**Fjoh_1066 – Hypothetical lipoprotein in Flavobacterium johnsoniae**

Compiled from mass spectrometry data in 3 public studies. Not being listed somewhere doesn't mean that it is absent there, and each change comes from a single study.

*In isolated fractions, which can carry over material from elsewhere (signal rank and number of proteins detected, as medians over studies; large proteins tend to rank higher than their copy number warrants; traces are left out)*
cultured cells, outer membrane; #73 of 1800 (1 study)
cultured cells, membranes; #180 of 1700 (2 studies, 150 to 200)

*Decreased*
lolB1 deletion vs wild type, in outer membrane fraction of Flavobacterium johnsoniae UW101 grown in CYE medium: 210-fold (n=5)